Title: cdsA, Phosphatidate cytidylyltransferase in Bacillus subtilis

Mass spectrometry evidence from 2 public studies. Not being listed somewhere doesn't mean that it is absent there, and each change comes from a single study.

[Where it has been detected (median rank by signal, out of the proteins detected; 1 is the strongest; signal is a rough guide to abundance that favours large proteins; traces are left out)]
cultured cells  rank 720 of 1900 (2 studies, 470 to 980)

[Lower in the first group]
stressosome component deletion vs wild type, untreated — Bacillus subtilis PY79 cells with clean deletion of rsbRA-rsbS and all other stressosome components vs Bacillus subtilis PY79 wild-type cells — quantified only in WT untreated (n=3)
60 min at 54 °C vs before heat shock, wild type — Bacillus subtilis cultures grown in LB medium at 37 °C — 2.6-fold (n=3)